Protein content of autophagic bodies isolated from rapamycin-treated atg15Δ Saccharomyces cerevisiae (rows 1–315 of 2207)

Autophagic bodies are the single-membrane vesicles released into the vacuole when autophagosomes fuse with it. Normally they are broken down quickly, but cells lacking the vacuolar lipase Atg15 cannot break them down, so they accumulate. Here atg15Δ yeast grown in synthetic medium were treated with rapamycin, a TORC1 inhibitor that induces autophagy. Vacuoles were then purified, their membranes disrupted, and the autophagic bodies recovered on an iodixanol density gradient.

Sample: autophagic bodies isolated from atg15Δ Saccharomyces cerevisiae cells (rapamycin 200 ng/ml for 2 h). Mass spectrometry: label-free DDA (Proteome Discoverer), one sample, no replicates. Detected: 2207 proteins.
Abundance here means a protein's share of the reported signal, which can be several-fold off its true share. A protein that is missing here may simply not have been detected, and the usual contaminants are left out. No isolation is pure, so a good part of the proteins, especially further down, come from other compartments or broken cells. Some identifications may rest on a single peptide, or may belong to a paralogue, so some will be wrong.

Glyceraldehyde-3-phosphate dehydrogenase 3 (TDH3) [P00359]: 6.8%; Pyruvate kinase 1 (CDC19) [P00549]: 4.9%; Enolase 2 (ENO2) [P00925]: 3.8%; Elongation factor 1-alpha (TEF1) [P02994]: 2.7%; Alcohol dehydrogenase 1 (ADH1) [P00330]: 2.5%; Phosphoglycerate kinase (PGK1) [P00560]: 2.4%; Pyruvate decarboxylase isozyme 1 (PDC1) [P06169]: 2.2%; Plasma membrane ATPase 1 (PMA1) [P05030]: 1.9%.
5-methyltetrahydropteroyltriglutamate--homocysteine methyltransferase (MET6) [P05694]: 1.7%; Heat shock protein SSA1 (SSA1) [P10591]: 1.3%; Small ribosomal subunit protein eS6A (RPS6A) [P0CX37]: 1.2%; Fructose-bisphosphate aldolase (FBA1) [P14540]: 1.1%; Phosphoglycerate mutase 1 (GPM1) [P00950]: 1.1%; Elongation factor 2 (EFT1) [P32324]: 1.1%; Alcohol dehydrogenase 2 (ADH2) [P00331]: 0.97%; ATP-dependent molecular chaperone HSC82 (HSC82) [P15108]: 0.87%.
NADP-specific glutamate dehydrogenase 1 (GDH1) [P07262]: 0.85%; Vacuolar aminopeptidase 1 (APE1) [P14904]: 0.81%; Serine hydroxymethyltransferase, cytosolic (SHM2) [P37291]: 0.79%; Glutamate synthase [NADH] (GLT1) [Q12680]: 0.71%; Fatty acid synthase subunit beta (FAS1) [P07149]: 0.7%; Fatty acid synthase subunit alpha (FAS2) [P19097]: 0.7%; Ribosome-associated molecular chaperone SSB1 (SSB1) [P11484]: 0.67%; Non-selective voltage-gated ion channel 1 (POR1) [P04840]: 0.64%.
Magnesium-activated aldehyde dehydrogenase, cytosolic (ALD6) [P54115]: 0.64%; Homocysteine/cysteine synthase (MET17) [P06106]: 0.62%; Ketol-acid reductoisomerase, mitochondrial (ILV5) [P06168]: 0.61%; Multifunctional protein URA2 (URA2) [P07259]: 0.59%; Triosephosphate isomerase (TPI1) [P00942]: 0.54%; Aconitate hydratase, mitochondrial (ACO1) [P19414]: 0.49%; Elongation factor 3A (YEF3) [P16521]: 0.47%; Import motor subunit, mitochondrial (SSC1) [P0CS90]: 0.43%.
ADP,ATP carrier protein 2 (PET9) [P18239]: 0.43%; V-type proton ATPase catalytic subunit A (VMA1) [P17255]: 0.4%; Glucose-6-phosphate isomerase (PGI1) [P12709]: 0.4%; ATP synthase subunit alpha, mitochondrial (ATP1) [P07251]: 0.38%; Peroxiredoxin TSA1 (TSA1) [P34760]: 0.38%; Phosphoribosylformylglycinamidine synthase (ADE6) [P38972]: 0.38%; Potassium-activated aldehyde dehydrogenase, mitochondrial (ALD4) [P46367]: 0.37%; S-adenosylmethionine synthase 2 (SAM2) [P19358]: 0.36%.
Superoxide dismutase [Cu-Zn] (SOD1) [P00445]: 0.36%; Tyrosine--tRNA ligase, cytoplasmic (TYS1) [P36421]: 0.35%; 6-phosphogluconate dehydrogenase, decarboxylating 1 (GND1) [P38720]: 0.35%; Mannose-1-phosphate guanyltransferase (PSA1) [P41940]: 0.34%; Large ribosomal subunit protein eL18A (RPL18A) [P0CX49]: 0.33%; Large ribosomal subunit protein uL4A (RPL4A) [P10664]: 0.33%; Large ribosomal subunit protein uL4B (RPL4B) [P49626]: 0.33%; Large ribosomal subunit protein uL3 (RPL3) [P14126]: 0.31%.
Adenosylhomocysteinase (SAH1) [P39954]: 0.31%; Heat shock protein 60, mitochondrial (HSP60) [P19882]: 0.3%; Peroxiredoxin AHP1 (AHP1) [P38013]: 0.3%; Enolase 1 (ENO1) [P00924]: 0.3%; Small ribosomal subunit protein RACK1 (ASC1) [P38011]: 0.3%; Small ribosomal subunit protein eS4B (RPS4B) [P0CX36]: 0.29%; Protein disulfide-isomerase (PDI1) [P17967]: 0.29%; ATP-dependent 6-phosphofructokinase subunit alpha (PFK1) [P16861]: 0.29%.
Inorganic pyrophosphatase (IPP1) [P00817]: 0.29%; ATP synthase subunit beta, mitochondrial (ATP2) [P00830]: 0.28%; Large ribosomal subunit protein uL10 (RPP0) [P05317]: 0.27%; Acetyl-CoA carboxylase (ACC1) [Q00955]: 0.27%; Heat shock protein homolog SSE1 (SSE1) [P32589]: 0.26%; Cysteine proteinase 1, mitochondrial (LAP3) [Q01532]: 0.26%; Isocitrate dehydrogenase [NADP], mitochondrial (IDP1) [P21954]: 0.26%; Small ribosomal subunit protein uS3 (RPS3) [P05750]: 0.26%.
Glutamine synthetase (GLN1) [P32288]: 0.25%; Protein BMH1 (BMH1) [P29311]: 0.25%; GMP synthase [glutamine-hydrolyzing] (GUA1) [P38625]: 0.25%; Small ribosomal subunit protein uS2B (RPS0B) [P46654]: 0.24%; Pyrroline-5-carboxylate reductase (PRO3) [P32263]: 0.24%; Small ribosomal subunit protein eS7A (RPS7A) [P26786]: 0.24%; Citrate synthase, mitochondrial (CIT1) [P00890]: 0.23%; C-1-tetrahydrofolate synthase, cytoplasmic (ADE3) [P07245]: 0.23%.
ATP-dependent 6-phosphofructokinase subunit beta (PFK2) [P16862]: 0.23%; Small ribosomal subunit protein uS17B (RPS11B) [P0CX48]: 0.23%; Histidine biosynthesis trifunctional protein (HIS4) [P00815]: 0.23%; Large ribosomal subunit protein eL8A (RPL8A) [P17076]: 0.23%; Small ribosomal subunit protein uS13B (RPS18B) [P0CX56]: 0.23%; Argininosuccinate lyase (ARG4) [P04076]: 0.22%; Small ribosomal subunit protein uS2A (RPS0A) [P32905]: 0.22%; Glutamate--tRNA ligase, cytoplasmic (GUS1) [P46655]: 0.22%.
Long-chain-fatty-acid--CoA ligase 1 (FAA1) [P30624]: 0.22%; ADP,ATP carrier protein 3 (AAC3) [P18238]: 0.22%; Small ribosomal subunit protein uS4B (RPS9B) [P05755]: 0.22%; Large ribosomal subunit protein uL18 (RPL5) [P26321]: 0.21%; Pyruvate carboxylase 1 (PYC1) [P11154]: 0.21%; Large ribosomal subunit protein uL11A (RPL12A) [P0CX53]: 0.21%; Carbamoyl phosphate synthase arginine-specific large chain (CPA2) [P03965]: 0.21%; Clathrin heavy chain (CHC1) [P22137]: 0.2%.
Serine hydroxymethyltransferase, mitochondrial (SHM1) [P37292]: 0.2%; Small ribosomal subunit protein eS19A (RPS19A) [P07280]: 0.2%; Glyceraldehyde-3-phosphate dehydrogenase 1 (TDH1) [P00360]: 0.2%; Small ribosomal subunit protein eS19B (RPS19B) [P07281]: 0.2%; Peptidyl-prolyl cis-trans isomerase (CPR1) [P14832]: 0.2%; Large ribosomal subunit protein eL20B (RPL20B) [P0CX24]: 0.2%; Small ribosomal subunit protein eS1B (RPS1B) [P23248]: 0.2%; ATP-dependent RNA helicase eIF4A (TIF1) [P10081]: 0.2%.
Homoisocitrate dehydrogenase, mitochondrial (LYS12) [P40495]: 0.2%; Protein ARG5,6, mitochondrial (ARG5,6) [Q01217]: 0.19%; Small ribosomal subunit protein uS7 (RPS5) [P26783]: 0.19%; Large ribosomal subunit protein uL2B (RPL2B) [P0CX46]: 0.19%; Endoplasmic reticulum chaperone BiP (KAR2) [P16474]: 0.19%; Heat shock protein 104 (HSP104) [P31539]: 0.19%; Large ribosomal subunit protein uL1A (RPL1A) [P0CX43]: 0.19%; 2-isopropylmalate synthase (LEU4) [P06208]: 0.19%.
Large ribosomal subunit protein eL6A (RPL6A) [Q02326]: 0.18%; Alanine--tRNA ligase, mitochondrial (ALA1) [P40825]: 0.18%; Large ribosomal subunit protein eL13B (RPL13B) [P40212]: 0.18%; Large ribosomal subunit protein eL14A (RPL14A) [P36105]: 0.18%; Heat shock protein STI1 (STI1) [P15705]: 0.18%; Small ribosomal subunit protein eS27B (RPS27B) [P38711]: 0.18%; Aspartate-semialdehyde dehydrogenase (HOM2) [P13663]: 0.18%; Small ribosomal subunit protein eS12 (RPS12) [P48589]: 0.18%.
UTP--glucose-1-phosphate uridylyltransferase (UGP1) [P32861]: 0.18%; V-type proton ATPase subunit B (VMA2) [P16140]: 0.17%; Large ribosomal subunit protein uL5B (RPL11B) [Q3E757]: 0.17%; Saccharopine dehydrogenase [NADP(+), L-glutamate-forming] (LYS9) [P38999]: 0.17%; Large ribosomal subunit protein uL6A (RPL9A) [P05738]: 0.17%; Glycine dehydrogenase (decarboxylating), mitochondrial (GCV2) [P49095]: 0.17%; Small ribosomal subunit protein uS15 (RPS13) [P05756]: 0.17%; GTP-binding protein YPT1 (YPT1) [P01123]: 0.17%.
Sulfite reductase [NADPH] subunit beta (MET5) [P47169]: 0.17%; Glutamine--tRNA ligase (GLN4) [P13188]: 0.17%; Dihydrolipoyl dehydrogenase, mitochondrial (LPD1) [P09624]: 0.17%; Leucine--tRNA ligase, cytoplasmic (CDC60) [P26637]: 0.17%; Adenylosuccinate lyase (ADE13) [Q05911]: 0.17%; S-adenosylmethionine synthase 1 (SAM1) [P10659]: 0.17%; Elongation factor 1-gamma 2 (TEF4) [P36008]: 0.17%; Cytochrome b-c1 complex subunit 2, mitochondrial (QCR2) [P07257]: 0.17%.
Bifunctional purine biosynthesis protein ADE17 (ADE17) [P38009]: 0.17%; Large ribosomal subunit protein uL24B (RPL26B) [P53221]: 0.16%; Sulfite reductase [NADPH] flavoprotein component (MET10) [P39692]: 0.16%; Large ribosomal subunit protein uL16 (RPL10) [P41805]: 0.16%; Large ribosomal subunit protein uL30A (RPL7A) [P05737]: 0.16%; Large ribosomal subunit protein eL27A (RPL27A) [P0C2H6]: 0.16%; Heat shock protein SSC3, mitochondrial (ECM10) [P39987]: 0.16%; Heat shock protein 26 (HSP26) [P15992]: 0.16%.
Saccharopine dehydrogenase [NAD(+), L-lysine-forming] (LYS1) [P38998]: 0.15%; Cell division control protein 48 (CDC48) [P25694]: 0.15%; Small ribosomal subunit protein uS11A (RPS14A) [P06367]: 0.15%; Argininosuccinate synthase (ARG1) [P22768]: 0.15%; Sphingolipid long chain base-responsive protein PIL1 (PIL1) [P53252]: 0.15%; Dihydroxy-acid dehydratase, mitochondrial (ILV3) [P39522]: 0.15%; Major capsid protein (gag) [P32503]: 0.15%; L-2-aminoadipate reductase (LYS2) [P07702]: 0.15%.
Aspartate aminotransferase, cytoplasmic (AAT2) [P23542]: 0.14%; Large ribosomal subunit protein uL22A (RPL17A) [P05740]: 0.14%; Cystathionine gamma-lyase (CYS3) [P31373]: 0.14%; Heat shock protein SSA2 (SSA2) [P10592]: 0.14%; Sphingolipid long chain base-responsive protein LSP1 (LSP1) [Q12230]: 0.14%; Suppressor protein STM1 (STM1) [P39015]: 0.14%; Isoleucine--tRNA ligase, cytoplasmic (ILS1) [P09436]: 0.14%; Small ribosomal subunit protein uS9A (RPS16A) [P0CX51]: 0.14%.
Carboxypeptidase S (CPS1) [P27614]: 0.14%; Acetolactate synthase catalytic subunit, mitochondrial (ILV2) [P07342]: 0.14%; Protein ZEO1 (ZEO1) [Q08245]: 0.14%; Large ribosomal subunit protein uL13A (RPL16A) [P26784]: 0.14%; Small ribosomal subunit protein uS8B (RPS22B) [Q3E7Y3]: 0.14%; Pyruvate dehydrogenase E1 component subunit beta, mitochondrial (PDB1) [P32473]: 0.13%; Glycerol-1-phosphate phosphohydrolase 1 (GPP1) [P41277]: 0.13%; 3-isopropylmalate dehydratase (LEU1) [P07264]: 0.13%.
Small ribosomal subunit protein eS24B (RPS24B) [P0CX32]: 0.13%; Pentafunctional AROM polypeptide (ARO1) [P08566]: 0.13%; Small ribosomal subunit protein uS10 (RPS20) [P38701]: 0.13%; Pyruvate dehydrogenase E1 component subunit alpha, mitochondrial (PDA1) [P16387]: 0.13%; Large ribosomal subunit protein eL33A (RPL33A) [P05744]: 0.13%; Serine--tRNA ligase, cytoplasmic (SES1) [P07284]: 0.13%; Large ribosomal subunit protein eL30 (RPL30) [P14120]: 0.13%; Valine--tRNA ligase, mitochondrial (VAS1) [P07806]: 0.12%.
Adenylosuccinate synthetase (ADE12) [P80210]: 0.12%; Bifunctional purine biosynthetic protein ADE5,7 (ADE57) [P07244]: 0.12%; Tryptophan synthase (TRP5) [P00931]: 0.12%; Threonine synthase (THR4) [P16120]: 0.12%; Medium-chain fatty acid ethyl ester synthase/esterase 2 (EHT1) [P38295]: 0.12%; Lysine--tRNA ligase, cytoplasmic (KRS1) [P15180]: 0.12%; Large ribosomal subunit protein eL21A (RPL21A) [Q02753]: 0.12%; Alcohol dehydrogenase 3, mitochondrial (ADH3) [P07246]: 0.12%.
Isocitrate dehydrogenase [NAD] subunit 1, mitochondrial (IDH1) [P28834]: 0.12%; Dihydrolipoyllysine-residue acetyltransferase component of pyruvate dehydrogenase complex, mitochondrial (LAT1) [P12695]: 0.12%; Cytochrome b-c1 complex subunit 1, mitochondrial (COR1) [P07256]: 0.12%; Large ribosomal subunit protein eL32 (RPL32) [P38061]: 0.12%; Inosine-5'-monophosphate dehydrogenase 3 (IMD3) [P50095]: 0.12%; D-3-phosphoglycerate dehydrogenase 2 (SER33) [P40510]: 0.12%; Probable thioesterase YBR096W (YBR096W) [P38256]: 0.12%; Homoserine dehydrogenase (HOM6) [P31116]: 0.12%.
Ribosome-associated complex subunit SSZ1 (SSZ1) [P38788]: 0.11%; Glycine--tRNA ligase 1, mitochondrial (GRS1) [P38088]: 0.11%; Glycerol-3-phosphate dehydrogenase [NAD(+)] 1 (GPD1) [Q00055]: 0.11%; Ubiquitin-activating enzyme E1 1 (UBA1) [P22515]: 0.11%; 4-nitrophenylphosphatase (PHO13) [P19881]: 0.11%; Cystathionine beta-synthase (CYS4) [P32582]: 0.11%; Homocitrate dehydratase, mitochondrial (ACO2) [P39533]: 0.11%; Small ribosomal subunit protein eS8A (RPS8A) [P0CX39]: 0.11%.
Succinate--CoA ligase [ADP-forming] subunit alpha, mitochondrial (LSC1) [P53598]: 0.11%; Threonine--tRNA ligase, cytoplasmic (THS1) [P04801]: 0.11%; Mitochondrial hydrolase YKR070W (YKR070W) [P36151]: 0.11%; Adenylate kinase (ADK1) [P07170]: 0.11%; Succinate--CoA ligase [ADP-forming] subunit beta, mitochondrial (LSC2) [P53312]: 0.11%; Transposon Ty1-PR1 Gag-Pol polyprotein (TY1B-PR1) [P0C2I9]: 0.11%; Transposon Ty1-DR4 Gag-Pol polyprotein (TY1B-DR4) [Q07793]: 0.11%; Transposon Ty1-A Gag polyprotein (TY1A-A) [P0CX57]: 0.11%.
Small ribosomal subunit protein uS5 (RPS2) [P25443]: 0.11%; Aspartate--tRNA ligase, cytoplasmic (DPS1) [P04802]: 0.1%; Branched-chain-amino-acid aminotransferase, mitochondrial (BAT1) [P38891]: 0.1%; Transposon Ty1-NL2 Gag-Pol polyprotein (TY1B-NL2) [Q99337]: 0.1%; Glucokinase-1 (GLK1) [P17709]: 0.1%; Transposon Ty1-NL2 Gag polyprotein (TY1A-NL2) [Q12470]: 0.1%; Ubiquitin-ribosomal protein eS31 fusion protein (RPS31) [P05759]: 0.1%; Isocitrate dehydrogenase [NAD] subunit 2, mitochondrial (IDH2) [P28241]: 0.1%.
Actin (ACT1) [P60010]: 0.1%; Phosphomannomutase (SEC53) [P07283]: 0.099%; Aromatic/aminoadipate aminotransferase 1 (ARO8) [P53090]: 0.098%; Citrate/oxoglutarate carrier protein (YHM2) [Q04013]: 0.098%; Small ribosomal subunit protein eS28A (RPS28A) [Q3E7X9]: 0.098%; Alpha-mannosidase (AMS1) [P22855]: 0.096%; Large ribosomal subunit protein uL13B (RPL16B) [P26785]: 0.096%; tRNA-aminoacylation cofactor ARC1 (ARC1) [P46672]: 0.096%.
Mitochondrial phosphate carrier protein (MIR1) [P23641]: 0.094%; Large ribosomal subunit protein eL31A (RPL31A) [P0C2H8]: 0.093%; Probable alcohol acetyltransferase (IMO32) [P53219]: 0.093%; Cerevisin (PRB1) [P09232]: 0.093%; D-2-hydroxyglutarate--pyruvate transhydrogenase DLD3 (DLD3) [P39976]: 0.09%; Meiotic sister chromatid recombination protein 1 (MSC1) [Q03104]: 0.088%; Hexokinase-1 (HXK1) [P04806]: 0.087%; Small ribosomal subunit protein eS25A (RPS25A) [Q3E792]: 0.087%.
Eukaryotic translation initiation factor 5A-1 (HYP2) [P23301]: 0.087%; NADP-specific glutamate dehydrogenase 2 (GDH3) [P39708]: 0.087%; Malate synthase 2 (DAL7) [P21826]: 0.086%; Oxysterol-binding protein homolog 4 (KES1) [P35844]: 0.085%; Arginine biosynthesis bifunctional protein ArgJ, mitochondrial (ARG7) [Q04728]: 0.085%; Protein MMF1, mitochondrial (MMF1) [P40185]: 0.083%; Serine/threonine-protein kinase SCH9 (SCH9) [P11792]: 0.083%; F-actin-capping protein subunit beta (CAP2) [P13517]: 0.081%.
Phosphoribosylaminoimidazole carboxylase (ADE2) [P21264]: 0.081%; Elongation factor 1-gamma 1 (CAM1) [P29547]: 0.08%; Small ribosomal subunit protein eS10B (RPS10B) [P46784]: 0.08%; Small ribosomal subunit protein eS17B (RPS17B) [P14127]: 0.08%; Large ribosomal subunit protein eL15A (RPL15A) [P05748]: 0.079%; Large ribosomal subunit protein uL29A (RPL35A) [P0CX84]: 0.079%; Hexokinase-2 (HXK2) [P04807]: 0.078%; ATP phosphoribosyltransferase (HIS1) [P00498]: 0.077%.
Fumarate hydratase, mitochondrial (FUM1) [P08417]: 0.077%; Urea amidolyase (DUR1,2) [P32528]: 0.076%; Small ribosomal subunit protein uS12B (RPS23B) [P0CX30]: 0.075%; Phenylalanine--tRNA ligase beta subunit (FRS1) [P15624]: 0.075%; Acetyl-coenzyme A synthetase 2 (ACS2) [P52910]: 0.074%; Elongation factor 1-beta (EFB1) [P32471]: 0.073%; ADP-ribosylation factor 1 (ARF1) [P11076]: 0.072%; V-type proton ATPase subunit E (VMA4) [P22203]: 0.071%.
Adenylyl-sulfate kinase (MET14) [Q02196]: 0.071%; Importin subunit beta-4 (KAP123) [P40069]: 0.071%; Eukaryotic translation initiation factor 2 subunit gamma (GCD11) [P32481]: 0.07%; Translationally-controlled tumor protein homolog (TMA19) [P35691]: 0.07%; Malate dehydrogenase, mitochondrial (MDH1) [P17505]: 0.07%; Phospho-2-dehydro-3-deoxyheptonate aldolase, tyrosine-inhibited (ARO4) [P32449]: 0.07%; Homoaconitase, mitochondrial (LYS4) [P49367]: 0.069%; ARS-binding factor 2, mitochondrial (ABF2) [Q02486]: 0.068%.
Large ribosomal subunit protein uL23 (RPL25) [P04456]: 0.068%; NADPH dehydrogenase 2 (OYE2) [Q03558]: 0.068%; Actin-binding protein (ABP1) [P15891]: 0.068%; Endoplasmic reticulum transmembrane helix translocase (SPF1) [P39986]: 0.067%; NADP-dependent 3-hydroxy acid dehydrogenase (YMR226C) [Q05016]: 0.067%; SRP-independent targeting protein 3 (PHO88) [P38264]: 0.066%; Obg-like ATPase 1 (OLA1) [P38219]: 0.066%; Rab GDP-dissociation inhibitor (GDI1) [P39958]: 0.065%.
Delta-1-pyrroline-5-carboxylate dehydrogenase, mitochondrial (PUT2) [P07275]: 0.064%; Aminopeptidase 2, mitochondrial (APE2) [P32454]: 0.063%; Isocitrate dehydrogenase [NADP] (IDP3) [P53982]: 0.063%; Methionine--tRNA ligase, cytoplasmic (MES1) [P00958]: 0.063%; Nicotinamidase (PNC1) [P53184]: 0.063%; Eukaryotic translation initiation factor 4B (TIF3) [P34167]: 0.062%; Cys-Gly metallodipeptidase DUG1 (DUG1) [P43616]: 0.062%; Putative alanyl-tRNA editing protein alaX (YNL040W) [P53960]: 0.061%.
Folylpolyglutamate synthase (MET7) [Q08645]: 0.06%; Ras-related protein SEC4 (SEC4) [P07560]: 0.06%; Cofilin (COF1) [Q03048]: 0.06%; Uncharacterized protein YMR209C (YMR209C) [Q03648]: 0.059%; Alpha,alpha-trehalose-phosphate synthase [UDP-forming] 56 kDa subunit (TPS1) [Q00764]: 0.059%; Polyadenylate-binding protein, cytoplasmic and nuclear (PAB1) [P04147]: 0.059%; 2-oxoglutarate dehydrogenase, mitochondrial (KGD1) [P20967]: 0.058%; Small ribosomal subunit protein uS14B (RPS29B) [P41058]: 0.058%.
Isocitrate dehydrogenase [NADP] cytoplasmic (IDP2) [P41939]: 0.058%; V-type proton ATPase subunit a, vacuolar isoform (VPH1) [P32563]: 0.058%; Large ribosomal subunit protein eL38 (RPL38) [P49167]: 0.058%; Thioredoxin reductase 1 (TRR1) [P29509]: 0.058%; Reticulon-like protein 1 (RTN1) [Q04947]: 0.057%; Phenylalanine--tRNA ligase alpha subunit (FRS2) [P15625]: 0.057%; Aspartokinase (HOM3) [P10869]: 0.057%; ATP synthase subunit 5, mitochondrial (ATP5) [P09457]: 0.057%.
Large ribosomal subunit protein uL15 (RPL28) [P02406]: 0.057%; Protein GVP36 (GVP36) [P40531]: 0.057%; Protein phosphatase 2C homolog 7, mitochondrial (PTC7) [P38797]: 0.056%; 26S proteasome regulatory subunit 4 homolog (RPT2) [P40327]: 0.055%; Large ribosomal subunit protein uL14B (RPL23B) [P0CX42]: 0.055%; Eukaryotic translation initiation factor 3 subunit A (RPG1) [P38249]: 0.055%; 10 kDa heat shock protein, mitochondrial (HSP10) [P38910]: 0.054%; Asparagine--tRNA ligase, cytoplasmic (DED81) [P38707]: 0.053%.
Synaptobrevin homolog YKT6 (YKT6) [P36015]: 0.053%; D-3-phosphoglycerate dehydrogenase 1 (SER3) [P40054]: 0.053%; Glutamine--fructose-6-phosphate aminotransferase [isomerizing] (GFA1) [P14742]: 0.053%; Fatty aldehyde dehydrogenase HFD1 (HFD1) [Q04458]: 0.053%; Heat shock protein 78, mitochondrial (HSP78) [P33416]: 0.053%; Acetolactate synthase small subunit, mitochondrial (ILV6) [P25605]: 0.053%; Probable kynurenine--oxoglutarate transaminase BNA3 (BNA3) [P47039]: 0.052%; T-complex protein 1 subunit alpha (TCP1) [P12612]: 0.052%.
Sulfate adenylyltransferase (MET3) [P08536]: 0.051%; Protein MRH1 (MRH1) [Q12117]: 0.051%; Asparagine synthetase [glutamine-hydrolyzing] 2 (ASN2) [P49090]: 0.051%; Glyceraldehyde-3-phosphate dehydrogenase 2 (TDH2) [P00358]: 0.051%; GTP-binding protein YPT31/YPT8 (YPT31) [P38555]: 0.05%; Large ribosomal subunit protein eL34B (RPL34B) [P40525]: 0.05%; ATP-dependent bile acid permease (YBT1) [P32386]: 0.05%; 3-isopropylmalate dehydrogenase (LEU2) [P04173]: 0.05%.
GTP-binding protein RHO1 (RHO1) [P06780]: 0.049%; Non-classical export protein 2 (NCE102) [Q12207]: 0.049%; Protein SCP160 (SCP160) [P06105]: 0.049%.

The most abundant proteins are highly expressed cytosolic enzymes of glycolysis and fermentation (TDH3, CDC19, ENO2, PGK1, ADH1, PDC1) and translation elongation factors. This fits the largely non-selective sequestration of cytoplasm by bulk autophagy. Aminopeptidase 1 (APE1), the classic selective cargo of the cytoplasm-to-vacuole targeting pathway, and the fatty acid synthase subunits and ALD6, which are known to be degraded preferentially, also rank high. The preparation is a gradient fraction, so plasma membrane ATPase and mitochondrial proteins may partly reflect co-purifying membranes rather than cargo.